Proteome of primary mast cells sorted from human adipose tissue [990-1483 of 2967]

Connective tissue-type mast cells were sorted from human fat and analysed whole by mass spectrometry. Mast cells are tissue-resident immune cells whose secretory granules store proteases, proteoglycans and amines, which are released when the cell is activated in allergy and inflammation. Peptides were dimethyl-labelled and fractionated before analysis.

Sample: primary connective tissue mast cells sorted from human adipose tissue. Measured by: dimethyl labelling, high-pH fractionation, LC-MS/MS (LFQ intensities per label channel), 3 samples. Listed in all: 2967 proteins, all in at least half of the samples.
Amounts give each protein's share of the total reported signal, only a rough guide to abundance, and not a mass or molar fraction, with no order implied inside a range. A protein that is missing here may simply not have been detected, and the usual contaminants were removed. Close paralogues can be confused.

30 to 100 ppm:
gene name,description
ABCE1,ATP-binding cassette sub-family E member 1
ABCF1,ATP-binding cassette sub-family F member 1
ABHD16A,Phosphatidylserine lipase ABHD16A
ABI1,Abl interactor 1
ACAD8,"Isobutyryl-CoA dehydrogenase, mitochondrial"
ACIN1,Apoptotic chromatin condensation inducer in the nucleus
ACO1,Cytoplasmic aconitate hydratase
ACOT1/ACOT2,Acyl-coenzyme A thioesterase 1
ACOT13,Acyl-coenzyme A thioesterase 13
ACP1,Low molecular weight phosphotyrosine protein phosphatase
ACTG1,Actin gamma 1
ACTL6A,Actin-like protein 6A
ADAM10,Disintegrin and metalloproteinase domain-containing protein 10
ADD1,Alpha-adducin
ADGRE2,Adhesion G protein-coupled receptor E2
ADGRE5,Adhesion G protein-coupled receptor E5
ADPRH,ADP-ribosylhydrolase ARH1
ADPRS,ADP-ribosylhydrolase ARH3
ADSL,Adenylosuccinate lyase
ADSS2,Adenylosuccinate synthetase isozyme 2
AKAP12,A-kinase anchor protein 12
AKAP13,A-kinase anchor protein 13
ALDH5A1,"Succinate-semialdehyde dehydrogenase, mitochondrial"
ALDOC,Fructose-bisphosphate aldolase C
ALYREF,THO complex subunit 4
ANP32B,Acidic leucine-rich nuclear phosphoprotein 32 family member B
AOC3,Amine oxidase [copper-containing] 3
AP1M1,AP-1 complex subunit mu-1
AP2A2,AP-2 complex subunit alpha-2
AP2M1,AP-2 complex subunit mu
AP3D1,AP-3 complex subunit delta-1
API5,Apoptosis inhibitor 5
APOA1,Apolipoprotein A-I
APOBR,Apolipoprotein B receptor
APOOL,MICOS complex subunit MIC27
ARAP1,"Arf-GAP with Rho-GAP domain, ANK repeat and PH domain-containing protein 1"
ARFGEF1,Brefeldin A-inhibited guanine nucleotide-exchange protein 1
ARHGAP45,Rho GTPase-activating protein 45
ARHGEF6,Rho guanine nucleotide exchange factor 6
ARL1,ADP-ribosylation factor-like protein 1
ARRB2,Beta-arrestin-2
ASMTL,Probable bifunctional dTTP/UTP pyrophosphatase/methyltransferase protein
ATP1B3,Sodium/potassium-transporting ATPase subunit beta-3
ATP2B4,Plasma membrane calcium-transporting ATPase 4
ATP5F1EP2/ATP5F1E,"ATP synthase subunit epsilon-like protein, mitochondrial"
ATP5MF,"ATP synthase F(0) complex subunit f, mitochondrial"
ATP6V1C1,V-type proton ATPase subunit C 1
ATP6V1E1,V-type proton ATPase subunit E 1
ATP6V1H,V-type proton ATPase subunit H
BAK1,Bcl-2 homologous antagonist/killer
BAX,Apoptosis regulator BAX
BCAT2,"Branched-chain-amino-acid aminotransferase, mitochondrial"
BLM,RecQ-like DNA helicase BLM
BLMH,Bleomycin hydrolase
BOLA2,BolA-like protein 2
BSG,Basigin
BST1,ADP-ribosyl cyclase/cyclic ADP-ribose hydrolase 2
BST2,Bone marrow stromal antigen 2
BUB3,Mitotic checkpoint protein BUB3
BZW1,eIF5-mimic protein 2
CAB39,Calcium-binding protein 39
CACYBP,Calcyclin-binding protein
CAD,Multifunctional protein CAD
CAPRIN1,Caprin-1
CASP8,Caspase-8
CBFB,Core-binding factor subunit beta
CCAR1,Cell division cycle and apoptosis regulator protein 1
CCAR2,Cell cycle and apoptosis regulator protein 2
CCDC22,Coiled-coil domain-containing protein 22
CCDC93,Coiled-coil domain-containing protein 93
CD151,CD151 antigen
CD53,Leukocyte surface antigen CD53
CD99,CD99 antigen
CDC37,Hsp90 co-chaperone Cdc37
CDK5RAP3,CDK5 regulatory subunit-associated protein 3
CDK6,Cyclin-dependent kinase 6
CELF2,CUGBP Elav-like family member 2
CENPE,Centromere-associated protein E
CHD4,Chromodomain-helicase-DNA-binding protein 4
CHP1,Calcineurin B homologous protein 1
CISD1,CDGSH iron-sulfur domain-containing protein 1
CKAP5,Cytoskeleton-associated protein 5
CLIC4,Chloride intracellular channel protein 4
CLTB,Clathrin light chain B
CNN2,Calponin-2
CNP,"2',3'-cyclic-nucleotide 3'-phosphodiesterase"
CNPY2,Protein canopy homolog 2
COL1A1,Collagen alpha-1(I) chain
COL1A2,Collagen alpha-2(I) chain
COPE,Coatomer subunit epsilon
COPS5,COP9 signalosome complex subunit 5
COPS6,COP9 signalosome complex subunit 6
CPM,Carboxypeptidase M
CPNE1,Copine-1
CPSF6,Cleavage and polyadenylation specificity factor subunit 6
CPT2,"Carnitine O-palmitoyltransferase 2, mitochondrial"
CRAT,Carnitine O-acetyltransferase
CRBN,Protein cereblon
CSNK2A1/CSNK2A3,Casein kinase II subunit alpha
CSNK2B,Casein kinase II subunit beta
CST7,Cystatin-F
CTBP1,C-terminal-binding protein 1
CTBS,Di-N-acetylchitobiase
CUL3,Cullin-3
CUL5,Cullin-5
CYB5B,Cytochrome b5 type B
CYRIB,CYFIP-related Rac1 interactor B
DBNL,Drebrin-like protein
DCTN4,Dynactin subunit 4
DDT/DDTL,D-dopachrome decarboxylase
DERA,Deoxyribose-phosphate aldolase
DHRS4/DHRS4L1,Dehydrogenase/reductase SDR family member 4
DNAJA1,DnaJ homolog subfamily A member 1
DNAJA2,DnaJ homolog subfamily A member 2
DNAJB11,DnaJ homolog subfamily B member 11
DNAJC5,DnaJ homolog subfamily C member 5
DNAJC9,DnaJ homolog subfamily C member 9
DNM1L,Dynamin-1-like protein
DPM1,Dolichol-phosphate mannosyltransferase subunit 1
DPP3,Dipeptidyl peptidase 3
DSP,Desmoplakin
DUSP3,Dual specificity protein phosphatase 3
DUT,"Deoxyuridine 5'-triphosphate nucleotidohydrolase, mitochondrial"
DYNC1I2,Cytoplasmic dynein 1 intermediate chain 2
DYNC1LI1,Cytoplasmic dynein 1 light intermediate chain 1
ECHDC1,Ethylmalonyl-CoA decarboxylase
EFHD2,EF-hand domain-containing protein D2
EFL1,Elongation factor-like GTPase 1
EIF1AX/EIF1AY,"Eukaryotic translation initiation factor 1A, X-chromosomal"
EIF3F,Eukaryotic translation initiation factor 3 subunit F
EIF3H,Eukaryotic translation initiation factor 3 subunit H
EIF3I,Eukaryotic translation initiation factor 3 subunit I
EIF3M,Eukaryotic translation initiation factor 3 subunit M
EIF4A1,Eukaryotic initiation factor 4A-I
EIF4E,Eukaryotic translation initiation factor 4E
EIF5,Eukaryotic translation initiation factor 5
EIF6,Eukaryotic translation initiation factor 6
ELOC,Elongin-C
ENPP3,Ectonucleotide pyrophosphatase/phosphodiesterase family member 3
EPB41L1,Band 4.1-like protein 1
EPDR1,Mammalian ependymin-related protein 1
EPS15L1,Epidermal growth factor receptor substrate 15-like 1
ERGIC1,Endoplasmic reticulum-Golgi intermediate compartment protein 1
ERH,Enhancer of rudimentary homolog
ERO1A,ERO1-like protein alpha
ERP29,Endoplasmic reticulum resident protein 29
ETF1,Eukaryotic peptide chain release factor subunit 1
ETHE1,"Persulfide dioxygenase ETHE1, mitochondrial"
EXOC2,Exocyst complex component 2
EXOC3,Exocyst complex component 3
EXOC4,Exocyst complex component 4
EXOC5,Exocyst complex component 5
EXOC7,Exocyst complex component 7
FABP5,Fatty acid-binding protein 5
FAM120A,Constitutive coactivator of PPAR-gamma-like protein 1
FARSB,Phenylalanine--tRNA ligase beta subunit
FBF1,Fas-binding factor 1
FBL,rRNA 2'-O-methyltransferase fibrillarin
FCER1G,High affinity immunoglobulin epsilon receptor subunit gamma
FIS1,Mitochondrial fission 1 protein
FKBP5,Peptidyl-prolyl cis-trans isomerase FKBP5
FMNL1,Formin-like protein 1
FN3KRP,Ketosamine-3-kinase
FUCA2,Plasma alpha-L-fucosidase
FUNDC2,FUN14 domain-containing protein 2
FXR1,RNA-binding protein FXR1
G3BP1,Ras GTPase-activating protein-binding protein 1
GALK1,Galactokinase
GALNS,N-acetylgalactosamine-6-sulfatase
GAR1,H/ACA ribonucleoprotein complex subunit 1
GARS1,Glycine--tRNA ligase
GAS7,Growth arrest-specific protein 7
GCN1,Stalled ribosome sensor GCN1
GCSAML,Germinal center-associated signaling and motility-like protein
GET3,ATPase GET3
GGCT,Gamma-glutamylcyclotransferase
GHDC,GH3 domain-containing protein
GLUL,Glutamine synthetase
GMPPA,Mannose-1-phosphate guanylyltransferase regulatory subunit alpha
GMPPB,Mannose-1-phosphate guanylyltransferase catalytic subunit beta
GMPR2,GMP reductase 2
GMPS,GMP synthase [glutamine-hydrolyzing]
GOLGA3,Golgin subfamily A member 3
GOT1,"Aspartate aminotransferase, cytoplasmic"
GPATCH4,G patch domain-containing protein 4
GPD1L,Glycerol-3-phosphate dehydrogenase 1-like protein
GPS1,COP9 signalosome complex subunit 1
GSTT1,Glutathione S-transferase theta-1
GTF2I,General transcription factor II-I
GYG1,Glycogenin-1
HAAO,"3-hydroxyanthranilate 3,4-dioxygenase"
HBD,Hemoglobin subunit delta
HCLS1,Hematopoietic lineage cell-specific protein
HDHD3,Haloacid dehalogenase-like hydrolase domain-containing protein 3
HEBP1,Heme-binding protein 1
HEBP2,Heme-binding protein 2
HGS,Hepatocyte growth factor-regulated tyrosine kinase substrate
HPCAL1/HPCA,Hippocalcin-like protein 1
HS1BP3,HCLS1-binding protein 3
HSDL2,Hydroxysteroid dehydrogenase-like protein 2
HSPA2,Heat shock-related 70 kDa protein 2
IDUA,Alpha-L-iduronidase
IGHE,Immunoglobulin heavy constant epsilon
IGHG4,Immunoglobulin heavy constant gamma 4
IL16,Pro-interleukin-16
ILK,Scaffold protein ILK
IMPDH2,Inosine-5'-monophosphate dehydrogenase 2
INPP5D,"Phosphatidylinositol 3,4,5-trisphosphate 5-phosphatase 1"
IPO7,Importin-7
ISOC1,Isochorismatase domain-containing protein 1
KDSR,3-ketodihydrosphingosine reductase
KGD4,Alpha-ketoglutarate dehydrogenase component 4
KHDRBS1,"KH domain-containing, RNA-binding, signal transduction-associated protein 1"
KIF13B,Kinesin-like protein KIF13B
KPNA4,Importin subunit alpha-3
KRAS,GTPase KRas
LACTB,"Serine beta-lactamase-like protein LACTB, mitochondrial"
LAMP2,Lysosome-associated membrane glycoprotein 2
LAMTOR2,Ragulator complex protein LAMTOR2
LARS1,"Leucine--tRNA ligase, cytoplasmic"
LAT2,Linker for activation of T-cells family member 2
LCP2,Lymphocyte cytosolic protein 2
LIMS1,LIM and senescent cell antigen-like-containing domain protein 1
LNPK,Endoplasmic reticulum junction formation protein lunapark
LRRC47,Leucine-rich repeat-containing protein 47
LRRC59,Leucine-rich repeat-containing protein 59
LSM2,U6 snRNA-associated Sm-like protein LSm2
LSM3,U6 snRNA-associated Sm-like protein LSm3
LSM4,U6 snRNA-associated Sm-like protein LSm4
LSM8,U6 snRNA-associated Sm-like protein LSm8
LTA4H,Leukotriene A-4 hydrolase
M6PR,Cation-dependent mannose-6-phosphate receptor
MACROH2A2,Core histone macro-H2A.2
MAN2B2,Epididymis-specific alpha-mannosidase
MANBA,Beta-mannosidase
MANF,Mesencephalic astrocyte-derived neurotrophic factor
MAP1S,Microtubule-associated protein 1S
MAPK14,Mitogen-activated protein kinase 14
MARCKS,Myristoylated alanine-rich C-kinase substrate
MAT2B,Methionine adenosyltransferase 2 subunit beta
MCCC2,"Methylcrotonoyl-CoA carboxylase beta chain, mitochondrial"
ME2,"NAD-dependent malic enzyme, mitochondrial"
MELTF,Melanotransferrin
MIF,Macrophage migration inhibitory factor
MOB1A/MOB1B,MOB kinase activator 1A
MOGS,Mannosyl-oligosaccharide glucosidase
MORC2,ATPase MORC2
MRGPRX2,Mas-related G-protein coupled receptor member X2
MTDH,Protein LYRIC
MTPN,Myotrophin
MYH2,Myosin-2
MYO1F,Unconventional myosin-If
MYO5A,Unconventional myosin-Va
NADK2,"NAD kinase 2, mitochondrial"
NAE1,NEDD8-activating enzyme E1 regulatory subunit
NAGLU,Alpha-N-acetylglucosaminidase
NARS1,"Asparagine--tRNA ligase, cytoplasmic"
NASP,Nuclear autoantigenic sperm protein
NAXE,NAD(P)H-hydrate epimerase
NCKAP1,Nck-associated protein 1
NCKAP1L,Nck-associated protein 1-like
NCSTN,Nicastrin
NDUFA10,"NADH dehydrogenase [ubiquinone] 1 alpha subcomplex subunit 10, mitochondrial"
NDUFS3,"NADH dehydrogenase [ubiquinone] iron-sulfur protein 3, mitochondrial"
NDUFV1,"NADH dehydrogenase [ubiquinone] flavoprotein 1, mitochondrial"
NEK9,Serine/threonine-protein kinase Nek9
NENF,Neudesin
NFKB1,Nuclear factor NF-kappa-B p105 subunit
NID1,Nidogen-1
NIF3L1,NIF3-like protein 1
NIPSNAP2,Protein NipSnap homolog 2
NIT1,Deaminated glutathione amidase
NIT2,Omega-amidase NIT2
NOMO1,BOS complex subunit NOMO1
NOP58,Nucleolar protein 58
NPLOC4,Nuclear protein localization protein 4 homolog
NTM,Neurotrimin
NUDC,Nuclear migration protein nudC
NUDT21,Cleavage and polyadenylation specificity factor subunit 5
NUDT5,ADP-sugar pyrophosphatase
NUP155,Nuclear pore complex protein Nup155
NUP205,Nuclear pore complex protein Nup205
NUP50,Nuclear pore complex protein Nup50
NUTF2,Nuclear transport factor 2
OLA1,Obg-like ATPase 1
OXCT1,"Succinyl-CoA:3-ketoacid coenzyme A transferase 1, mitochondrial"
OXSR1,Serine/threonine-protein kinase OSR1
P2RX1,P2X purinoceptor 1
P2RX4,P2X purinoceptor 4
PAICS,Bifunctional phosphoribosylaminoimidazole carboxylase/phosphoribosylaminoimidazole succinocarboxamide synthetase
PALM2AKAP2,PALM2-AKAP2 fusion protein
PBDC1,Protein PBDC1
PBXIP1,Pre-B-cell leukemia transcription factor-interacting protein 1
PCCA,"Propionyl-CoA carboxylase alpha chain, mitochondrial"
PDCD10,Programmed cell death protein 10
PDCD6,Programmed cell death protein 6
PDPR,"Pyruvate dehydrogenase phosphatase regulatory subunit, mitochondrial"
PFDN2,Prefoldin subunit 2
PFDN6,Prefoldin subunit 6
PFKL,"ATP-dependent 6-phosphofructokinase, liver type"
PGAM5,"Serine/threonine-protein phosphatase PGAM5, mitochondrial"
PGLS,6-phosphogluconolactonase
PGRMC1,Membrane-associated progesterone receptor component 1
PHPT1,14 kDa phosphohistidine phosphatase
PIK3CG,"Phosphatidylinositol 4,5-bisphosphate 3-kinase catalytic subunit gamma isoform"
PIP4P1,"Type 1 phosphatidylinositol 4,5-bisphosphate 4-phosphatase"
PIP4P2,"Type 2 phosphatidylinositol 4,5-bisphosphate 4-phosphatase"
PLAA,Phospholipase A-2-activating protein
PLCB2,"1-phosphatidylinositol 4,5-bisphosphate phosphodiesterase beta-2"
PLIN2,Perilipin-2
POLR2B,DNA-directed RNA polymerase II subunit RPB2
PPIE,Peptidyl-prolyl cis-trans isomerase E
PPIL1,Peptidyl-prolyl cis-trans isomerase-like 1
PPM1G,Protein phosphatase 1G
PPP1CB,Serine/threonine-protein phosphatase PP1-beta catalytic subunit
PPP1CC,Serine/threonine-protein phosphatase PP1-gamma catalytic subunit
PPP2CB,Serine/threonine-protein phosphatase 2A catalytic subunit beta isoform
PPP2R2A,Serine/threonine-protein phosphatase 2A 55 kDa regulatory subunit B alpha isoform
PPP2R5A,Serine/threonine-protein phosphatase 2A 56 kDa regulatory subunit alpha isoform
PPP6R1,Serine/threonine-protein phosphatase 6 regulatory subunit 1
PPT1,Palmitoyl-protein thioesterase 1
PRDX4,Peroxiredoxin-4
PRKAG1,5'-AMP-activated protein kinase subunit gamma-1
PRKCD,Protein kinase C delta type
PRKG2,cGMP-dependent protein kinase 2
PRMT1,Protein arginine N-methyltransferase 1
PRPF6,Pre-mRNA-processing factor 6
PRPSAP2,Phosphoribosyl pyrophosphate synthase-associated protein 2
PSMB3,Proteasome subunit beta type-3
PSMB5,Proteasome subunit beta type-5
PSMB9,Proteasome subunit beta type-9
PSMC1,26S proteasome regulatory subunit 4
PSMC3,26S proteasome regulatory subunit 6A
PSMC6,26S proteasome regulatory subunit 10B
PSMD10,26S proteasome non-ATPase regulatory subunit 10
PSMD12,26S proteasome non-ATPase regulatory subunit 12
PSMD14,26S proteasome non-ATPase regulatory subunit 14
PSMD5,26S proteasome non-ATPase regulatory subunit 5
PSMD6,26S proteasome non-ATPase regulatory subunit 6
PSMD8,26S proteasome non-ATPase regulatory subunit 8
PTPN1,Tyrosine-protein phosphatase non-receptor type 1
PTPN23,Tyrosine-protein phosphatase non-receptor type 23
QDPR,Dihydropteridine reductase
QPRT,Nicotinate-nucleotide pyrophosphorylase [carboxylating]
RAB11FIP1,Rab11 family-interacting protein 1
RAB1B,Ras-related protein Rab-1B
RAB27A,Ras-related protein Rab-27A
RAB5B,Ras-related protein Rab-5B
RAD21,Double-strand-break repair protein rad21 homolog
RAD23A,UV excision repair protein RAD23 homolog A
RANBP2,E3 SUMO-protein ligase RanBP2
RANGAP1,Ran GTPase-activating protein 1
RAP1A,Ras-related protein Rap-1A
RAP1GDS1,Rap1 GTPase-GDP dissociation stimulator 1
RAP2B,Ras-related protein Rap-2b
RASAL3,RAS protein activator like-3
RBBP4,Histone-binding protein RBBP4
RBM12,RNA-binding protein 12
RBM25,RNA-binding protein 25
RBM39,RNA-binding protein 39
RBM8A,RNA-binding protein 8A
RDH11,Retinol dehydrogenase 11
RDH14,Retinol dehydrogenase 14
RFTN1,Raftlin
ROCK1,Rho-associated protein kinase 1
ROCK2,Rho-associated protein kinase 2
RP2,Protein XRP2
RPA2,Replication protein A 32 kDa subunit
RPA3,Replication protein A 14 kDa subunit
RPL15,Large ribosomal subunit protein eL15
RPL18A,Large ribosomal subunit protein eL20
RPL23A,Large ribosomal subunit protein uL23
RPL32,Large ribosomal subunit protein eL32
RPL34,Large ribosomal subunit protein eL34
RPL35A,Large ribosomal subunit protein eL33
RPL9,Large ribosomal subunit protein uL6
RPRD1B,Regulation of nuclear pre-mRNA domain-containing protein 1B
RPS11,Small ribosomal subunit protein uS17
RPS17,Small ribosomal subunit protein eS17
RPS21,Small ribosomal subunit protein eS21
RPS6,Small ribosomal subunit protein eS6
RPS6KA3,Ribosomal protein S6 kinase alpha-3
RRAGC/RRAGD,Ras-related GTP-binding protein C
RSU1,Ras suppressor protein 1
RTRAF,"RNA transcription, translation and transport factor protein"
SAFB,Scaffold attachment factor B1
SAMM50,Sorting and assembly machinery component 50 homolog
SARNP,SAP domain-containing ribonucleoprotein
SART3,"Spliceosome associated factor 3, U4/U6 recycling protein"
SBDS,Ribosome maturation protein SBDS
SCAMP2,Secretory carrier-associated membrane protein 2
SCARB2,Lysosome membrane protein 2
SCP2,Sterol carrier protein 2
SCRN2,Secernin-2
SDCBP,Syntenin-1
SDSL,Serine dehydratase-like
SEC11A,Signal peptidase complex catalytic subunit SEC11A
SEC23A,Protein transport protein Sec23A
SELENOH,Selenoprotein H
SERPINC1,Antithrombin-III
SH3GLB1,Endophilin-B1
SHTN1,Shootin-1
SIGLEC8,Sialic acid-binding Ig-like lectin 8
SKP1,S-phase kinase-associated protein 1
SLC2A3/SLC2A14,"Solute carrier family 2, facilitated glucose transporter member 3"
SLC2A6,"Solute carrier family 2, facilitated glucose transporter member 6"
SLC44A2,Choline transporter-like protein 2
SLC9A1,Sodium/hydrogen exchanger 1
SMARCD2,SWI/SNF-related matrix-associated actin-dependent regulator of chromatin subfamily D member 2
SNRPA1,U2 small nuclear ribonucleoprotein A'
SNRPB/SNRPN,Small nuclear ribonucleoprotein-associated proteins B and B'
SPAG9,C-Jun-amino-terminal kinase-interacting protein 4
SPCS2,Signal peptidase complex subunit 2
SPCS3,Signal peptidase complex subunit 3
SPN,Leukosialin
SRCAP,Helicase SRCAP
SRP14,Signal recognition particle 14 kDa protein
SRP9,Signal recognition particle 9 kDa protein
SRPRB,Signal recognition particle receptor subunit beta
SRSF10/SRSF12,Serine/arginine-rich splicing factor 10
SRSF2,Serine/arginine-rich splicing factor 2
SSRP1,FACT complex subunit SSRP1
STAG2,Cohesin subunit SA-2
STAT3,Signal transducer and activator of transcription 3
STK38L,Serine/threonine-protein kinase 38-like
STT3B,Dolichyl-diphosphooligosaccharide--protein glycosyltransferase subunit STT3B
STXBP3,Syntaxin-binding protein 3
SUN2,SUN domain-containing protein 2
SUPT5H,Transcription elongation factor SPT5
SYK,Tyrosine-protein kinase SYK
SYNE3,Nesprin-3
TAOK3,Serine/threonine-protein kinase TAO3
TARDBP,TAR DNA-binding protein 43
TBC1D9B,TBC1 domain family member 9B
TBCB,Tubulin-folding cofactor B
TBL1XR1/TBL1X,F-box-like/WD repeat-containing protein TBL1XR1
TBL2,Transducin beta-like protein 2
TCEA1,Transcription elongation factor A protein 1
TESC,Calcineurin B homologous protein 3
THUMPD1,THUMP domain-containing protein 1
TIMM9,Mitochondrial import inner membrane translocase subunit Tim9
TM9SF2,Transmembrane 9 superfamily member 2
TMBIM1,Protein lifeguard 3
TMED4,Transmembrane emp24 domain-containing protein 4
TMED5,Transmembrane emp24 domain-containing protein 5
TMEM205,Transmembrane protein 205
TMEM33,Transmembrane protein 33
TNIK,TRAF2 and NCK-interacting protein kinase
TNPO1,Transportin-1
TNS2,Tensin-2
TOMM70,Mitochondrial import receptor subunit TOM70
TOP2B,DNA topoisomerase 2-beta
TPPP3,Tubulin polymerization-promoting protein family member 3
TRA2B,Transformer-2 protein homolog beta
TRAF3IP3,TRAF3-interacting JNK-activating modulator
TRIP11,Thyroid receptor-interacting protein 11
TRRAP,Transformation/transcription domain-associated protein
TSG101,Tumor susceptibility gene 101 protein
TSTD1,Thiosulfate:glutathione sulfurtransferase
TUBB3,Tubulin beta-3 chain
TXNDC12,Thioredoxin domain-containing protein 12
TXNDC17,Thioredoxin domain-containing protein 17
U2AF2,Splicing factor U2AF 65 kDa subunit
UAP1L1,UDP-N-acetylhexosamine pyrophosphorylase-like protein 1
UBA3,NEDD8-activating enzyme E1 catalytic subunit
UBA7,Ubiquitin-like modifier-activating enzyme 7
UBE2L3/UBE2L5,Ubiquitin-conjugating enzyme E2 L3
UBLCP1,Ubiquitin-like domain-containing CTD phosphatase 1
UCHL5,Ubiquitin carboxyl-terminal hydrolase isozyme L5
UFM1,Ubiquitin-fold modifier 1
UPF1,Regulator of nonsense transcripts 1
UQCRB,Cytochrome b-c1 complex subunit 7
USP14,Ubiquitin carboxyl-terminal hydrolase 14
USP9X,Ubiquitin carboxyl-terminal hydrolase 9X
UTRN,Utrophin
VAMP7,Vesicle-associated membrane protein 7
VAPB,Vesicle-associated membrane protein-associated protein B/C
VARS1,Valine--tRNA ligase
VASP,Vasodilator-stimulated phosphoprotein
VPS11,Vacuolar protein sorting-associated protein 11 homolog
VPS4B,Vacuolar protein sorting-associated protein 4B
VPS52,Vacuolar protein sorting-associated protein 52 homolog
WARS1,"Tryptophan--tRNA ligase, cytoplasmic"
WAS,Actin nucleation-promoting factor WAS
WASF2,Actin-binding protein WASF2
WASH3P/WASH2P/WASHC1,Putative WAS protein family homolog 3
WASHC5,WASH complex subunit 5
WDR18,WD repeat-containing protein 18
WDR44,WD repeat-containing protein 44
WDR91,WD repeat-containing protein 91
XRN2,5'-3' exoribonuclease 2
YBX1,Y-box-binding protein 1
ZNF207,BUB3-interacting and GLEBS motif-containing protein ZNF207
ZNF267,Zinc finger protein 267